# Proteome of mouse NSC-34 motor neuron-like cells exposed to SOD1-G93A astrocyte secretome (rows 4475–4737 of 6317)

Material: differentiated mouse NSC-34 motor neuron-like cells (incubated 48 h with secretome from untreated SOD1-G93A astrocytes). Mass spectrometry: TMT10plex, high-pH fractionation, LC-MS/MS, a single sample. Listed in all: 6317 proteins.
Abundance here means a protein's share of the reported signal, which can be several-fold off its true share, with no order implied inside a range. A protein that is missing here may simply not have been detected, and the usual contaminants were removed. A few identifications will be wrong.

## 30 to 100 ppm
9530068E07Rik (Protein 9530068E07Rik); Abcd4 (Lysosomal cobalamin transporter ABCD4); Abhd6 (Monoacylglycerol lipase ABHD6); ADAP1 (Protein Adap1); Aida (Axin interactor, dorsalization-associated protein); Aim2 (Interferon-inducible protein AIM2); ALDH3B1 (Aldehyde dehydrogenase); Anks1a (Ankyrin repeat and SAM domain-containing protein 1A); AP3M1 (AP-3 complex subunit mu-1); APBB1IP (Amyloid beta (A4) protein-binding, family B, member 1 interacting protein); ARSK (Arylsulfatase K); Ascc2 (Activating signal cointegrator 1 complex subunit 2); Atg2a (Autophagy-related protein 2 homolog A); ATG4A (Atg4a protein); Atp11b (Phospholipid-transporting ATPase IF); Atp5mj (ATP synthase F(0) complex subunit j, mitochondrial); Atp5pf (ATP synthase peripheral stalk subunit F6, mitochondrial); Aurka (Aurora kinase A); B4galt7 (Beta-1,4-galactosyltransferase 7).
BCL2L1 (Bcl-2-like protein 1); Bmp2k (BMP-2-inducible protein kinase); Brd7 (Bromodomain-containing protein 7); Bri3bp (BRI3-binding protein); Bsdc1 (BSD domain-containing protein 1); C1QBP (Complement component 1 Q subcomponent-binding protein, mitochondrial); CAMKK2 (Calcium/calmodulin-dependent protein kinase kinase 2); Cant1 (Soluble calcium-activated nucleotidase 1); CBLB (Casitas B-lineage lymphoma b); Ccdc86 (Coiled-coil domain-containing protein 86); Cdk14 (Cyclin-dependent kinase 14); Cdk9 (Cyclin-dependent kinase 9); Cdkn1a (Cyclin-dependent kinase inhibitor 1); CDS2 (Phosphatidate cytidylyltransferase 2); CERS4 (Ceramide synthase 4); Clcn4 (H(+)/Cl(-) exchange transporter 4); CLDND1 (Claudin domain-containing protein 1); Clptm1l (Lipid scramblase CLPTM1L); Cntf (Ciliary neurotrophic factor).
COBLL1 (Cordon-bleu protein-like 1); COIL (Coilin); COMMD10 (COMM domain containing 10, isoform CRA_c); Cst3 (Cystatin-C); Ctdnep1 (CTD nuclear envelope phosphatase 1); Cthrc1 (Collagen triple helix repeat-containing protein 1); Ctsl (Procathepsin L); Cwc25 (Pre-mRNA-splicing factor CWC25 homolog); Cwc27 (Spliceosome-associated protein CWC27 homolog); Daam2 (Disheveled-associated activator of morphogenesis 2); Dbr1 (Lariat debranching enzyme); DCUN1D1 (DCN1-like protein); Dcxr (L-xylulose reductase); Ddrgk1 (DDRGK domain-containing protein 1); Dennd3 (DENN domain-containing protein 3); DENND4B (DENN domain-containing protein 4B); DEPDC5 (DEP domain-containing protein 5); Dffa (DNA fragmentation factor subunit alpha); Dhps (Deoxyhypusine synthase).
Dhx32 (Putative pre-mRNA-splicing factor ATP-dependent RNA helicase DHX32); Dlgap5 (Disks large-associated protein 5); DNAJC5 (DnaJ homolog subfamily C member 5); Dph2 (2-(3-amino-3-carboxypropyl)histidine synthase subunit 2); Dtd1 (D-aminoacyl-tRNA deacylase 1); Eif1ax (Eukaryotic translation initiation factor 1A, X-chromosomal); Emc6 (ER membrane protein complex subunit 6); Ercc4 (DNA repair endonuclease XPF); Erlin1 (Erlin-1); EVI5L (Protein Evi5l); Fam120b (Constitutive coactivator of peroxisome proliferator-activated receptor gamma); Fbxl20 (F-box/LRR-repeat protein 20); Fbxl7 (F-box/LRR-repeat protein 7); Fbxo22 (F-box only protein 22); Fbxo45 (F-box/SPRY domain-containing protein 1); Fbxo9 (F-box only protein 9); FES (Tyrosine-protein kinase); FHIT (Bis(5'-adenosyl)-triphosphatase); FMNL1 (Formin-like 1, isoform CRA_c).
FOLR1 (Folate receptor alpha); FUCA2 (Fucosidase, alpha-L-2, plasma); Galm (Galactose mutarotase); GALNT12 (Polypeptide N-acetylgalactosaminyltransferase); GATAD2B (Gatad2b protein); Gcc1 (GRIP and coiled-coil domain-containing protein 1); Gid8 (Glucose-induced degradation protein 8 homolog); Golga1 (Golgin subfamily A member 1); Gpkow (G-patch domain and KOW motifs-containing protein); GPR107 (Expressed sequence AI790205); Gstm7 (Glutathione S-transferase Mu 7); Guf1 (Translation factor Guf1, mitochondrial); Gyg1 (Glycogenin-1); H2az2 (Histone H2A); Hdhd3 (Haloacid dehalogenase-like hydrolase domain-containing protein 3); Hif1an (Hypoxia-inducible factor 1-alpha inhibitor); HINT2 (Histidine triad nucleotide binding protein 2); Homer3 (Homer protein homolog 3); Hsf1 (Heat shock factor protein 1).
Igbp1 (Immunoglobulin-binding protein 1); IGDCC4 (Immunoglobulin superfamily DCC subclass member 4); IRAK4 (Interleukin-1 receptor-associated kinase 4); IRGC1 (Interferon-gamma-inducible GTPase Ifgge protein); Irgq (Immunity-related GTPase family Q protein); Itfg1 (T-cell immunomodulatory protein); Itpr2 (Inositol 1,4,5-trisphosphate-gated calcium channel ITPR2); Iws1 (Protein IWS1 homolog); JADE3 (Protein Jade-3); KIF14 (Kinesin-like protein KIF14); Klhl11 (Kelch-like protein 11); KLHL20 (Kelch-like protein 20); KLHL22 (Kelch-like protein 22); Kpna3 (Importin subunit alpha-4); KPNA4 (Importin subunit alpha-3); LGALS9 (Galectin); LGMN (Legumain); LLPH (Protein LLP homolog); LPGAT1 (Acyl-CoA:lysophosphatidylglycerol acyltransferase 1).
Lrrc41 (Leucine-rich repeat-containing protein 41); Lrsam1 (E3 ubiquitin-protein ligase LRSAM1); Lsm12 (Protein LSM12); Map2k3 (Dual specificity mitogen-activated protein kinase kinase 3); Map3k3 (Mitogen-activated protein kinase kinase kinase 3); MAP3K5 (Mitogen-activated protein kinase kinase kinase 5); Marf1 (Meiosis regulator and mRNA stability factor 1); Mcur1 (Mitochondrial calcium uniporter regulator 1); Med28 (Mediator of RNA polymerase II transcription subunit 28); Mettl6 (tRNA N(3)-cytidine methyltransferase METTL6); MKNK1 (MAP kinase-interacting serine/threonine kinase 1, isoform CRA_b); Mmaa (Methylmalonic aciduria type A homolog, mitochondrial); Mrc2 (C-type mannose receptor 2); Mrpl14 (Large ribosomal subunit protein uL14m); Mrpl24 (Large ribosomal subunit protein uL24m); Mrpl27 (Large ribosomal subunit protein bL27m); Mrpl30 (Large ribosomal subunit protein uL30m); MRPS11 (28S ribosomal protein S11, mitochondrial); MRPS33 (28S ribosomal protein S33, mitochondrial).
Mrtfb (Megakaryoblastic leukemia 2 isoform 3); MSH3 (DNA mismatch repair protein Msh3); Mtcl2 (Microtubule cross-linking factor 2); Mtrfr (Mitochondrial translation release factor in rescue); NAGK (N-acetyl-D-glucosamine kinase); Nat9 (Alpha/beta-tubulin-N-acetyltransferase 9); Ndufa3 (NADH dehydrogenase [ubiquinone] 1 alpha subcomplex subunit 3); NDUFAB1 (Acyl carrier protein); NDUFS5 (NADH dehydrogenase [ubiquinone] iron-sulfur protein 5); Nfx1 (Transcriptional repressor NF-X1); Nhp2 (H/ACA ribonucleoprotein complex subunit 2); Nkiras2 (NF-kappa-B inhibitor-interacting Ras-like protein 2); Nktr (NK-tumor recognition protein); Nova1 (RNA-binding protein Nova-1); Nrbf2 (Nuclear receptor-binding factor 2); Nrm (Nurim); Nrp1 (Neuropilin-1); Nsmce2 (E3 SUMO-protein ligase NSE2); Ntmt1 (N-terminal Xaa-Pro-Lys N-methyltransferase 1).
Nudt14 (Uridine diphosphate glucose pyrophosphatase NUDT14); Nudt16l1 (Tudor-interacting repair regulator protein); NUMB (Numb protein); Ocrl (Inositol polyphosphate 5-phosphatase OCRL); OSBPL3 (Oxysterol-binding protein); Otud6b (Deubiquitinase OTUD6B); PALD1 (Paladin); PCOLCE (Procollagen C-endopeptidase enhancer 1); Pdlim4 (PDZ and LIM domain protein 4); Pex6 (Peroxisomal ATPase PEX6); PFKFB2 (6-phosphofructo-2-kinase/fructose-2,6-bisphosphatase 2); PHF14 (PHD finger protein 14); Phlpp1 (PH domain leucine-rich repeat-containing protein phosphatase 1); Pid1 (PTB-containing, cubilin and LRP1-interacting protein); Pigb (GPI alpha-1,2-mannosyltransferase 3); PIGG (Protein Pigg); Pik3r2 (Phosphatidylinositol 3-kinase regulatory subunit beta); Pla2g15 (Lysosomal phospholipase A and acyltransferase); Plcl1 (Inactive phospholipase C-like protein 1).
Plekhf2 (Pleckstrin homology domain-containing family F member 2); POFUT1 (GDP-fucose protein O-fucosyltransferase 1); POLE3 (DNA polymerase epsilon subunit 3); PPIH (Peptidyl-prolyl cis-trans isomerase); Ppm1l (Protein phosphatase 1L); Ppp1cc (Serine/threonine-protein phosphatase PP1-gamma catalytic subunit); Ppp1r37 (Protein phosphatase 1 regulatory subunit 37); Prmt6 (Protein arginine N-methyltransferase 6); Prnp (Major prion protein); Prrc2a (Protein PRRC2A); Prune1 (Exopolyphosphatase PRUNE1); PYCR1 (Pyrroline-5-carboxylate reductase); RAB11FIP5 (Rab11 family-interacting protein 5); Rab22a (Ras-related protein Rab-22A); RAD18 (E3 ubiquitin-protein ligase RAD18); RAD51 (DNA repair protein RAD51 homolog 1); Ralb (Ras-related protein Ral-B); Rangrf (Ran guanine nucleotide release factor); Rasa4 (Ras GTPase-activating protein 4).
RCOR1 (REST corepressor 1); Ric8b (Chaperone Ric-8B); Rnf149 (E3 ubiquitin-protein ligase RNF149); Rragc (Ras-related GTP-binding protein C); Rtkn (Rhotekin); SENP8 (Sentrin-specific protease 8); Sfswap (Splicing factor, suppressor of white-apricot homolog); Sh3kbp1 (SH3 domain-containing kinase-binding protein 1); Shb (SH2 domain-containing adapter protein B); Slc17a5 (Sialin); Slc23a2 (Solute carrier family 23 member 2); Slc25a19 (Mitochondrial thiamine pyrophosphate carrier); SLC25A44 (RIKEN cDNA B430110G05, isoform CRA_c); Slc29a1 (Equilibrative nucleoside transporter 1); Slc30a7 (Zinc transporter 7); Slc38a7 (Sodium-coupled neutral amino acid transporter 7); Slc44a2 (Choline transporter-like protein 2); Slc7a6 (Y+L amino acid transporter 2); Smarcd2 (SWI/SNF-related matrix-associated actin-dependent regulator of chromatin subfamily D member 2).
Smurf2 (E3 ubiquitin-protein ligase SMURF2); Snca (Alpha-synuclein); Snip1 (Smad nuclear-interacting protein 1); Spdl1 (Protein Spindly); Ssr1 (Translocon-associated protein subunit alpha); Sting1 (Stimulator of interferon genes protein); Stmn2 (Stathmin-2); STON2 (Stonin-2); Stx1b (Syntaxin-1B); STX2 (Syntaxin-2); Syf2 (Pre-mRNA-splicing factor SYF2); Tagln3 (Transgelin-3); Tbc1d24 (TBC1 domain family member 24); Tgoln1 (Tgoln1 protein); Them4 (Acyl-coenzyme A thioesterase THEM4); Timp3 (Metalloproteinase inhibitor 3); TMED5 (Transmembrane emp24 domain-containing protein 5); Tmem160 (Transmembrane protein 160); Tmem259 (Membralin).
TMEM70 (Transmembrane protein 70, mitochondrial); TMEM87A (Transmembrane protein 87A); Tmem9b (Transmembrane protein 9B); TNIK (Tnik protein); Toe1 (Target of EGR1 protein 1); TRABD (TraB domain-containing protein); TRADD (TNFRSF1A-associated via death domain); TRAF7 (E3 ubiquitin-protein ligase TRAF7); TRAM1 (Translocating chain-associated membrane protein); TRIM26 (Tripartite motif-containing protein 26); Trir (Telomerase RNA component interacting RNase); TRPS1 (Trichorhinophalangeal syndrome I (Human), isoform CRA_b); Trpv2 (Transient receptor potential cation channel subfamily V member 2); TSEN34 (tRNA-splicing endonuclease subunit Sen34); Ttc12 (Tetratricopeptide repeat protein 12); Ttc19 (Tetratricopeptide repeat protein 19, mitochondrial); TTC28 (Tetratricopeptide repeat protein 28); Tubgcp5 (Gamma-tubulin complex component 5); Twsg1 (Twisted gastrulation protein homolog 1).
Txnl4a (Thioredoxin-like protein 4A); UBE2I (SUMO-conjugating enzyme); UFM1 (Ubiquitin-fold modifier 1); Ulk3 (Serine/threonine-protein kinase ULK3); Urgcp (Up-regulator of cell proliferation); Usp40 (Ubiquitin carboxyl-terminal hydrolase 40); Vps28 (Vacuolar protein sorting-associated protein 28 homolog); Wasf1 (Actin-binding protein WASF1); Wbp2 (WW domain-binding protein 2); Zbtb17 (Zinc finger and BTB domain-containing protein 17); Zc3h13 (Zinc finger CCCH domain-containing protein 13); Zfand6 (AN1-type zinc finger protein 6); Zfp423 (Zinc finger protein 423); Zfp706 (Zinc finger protein 706); Zhx1 (Zinc fingers and homeoboxes protein 1); Znf207 (BUB3-interacting and GLEBS motif-containing protein ZNF207).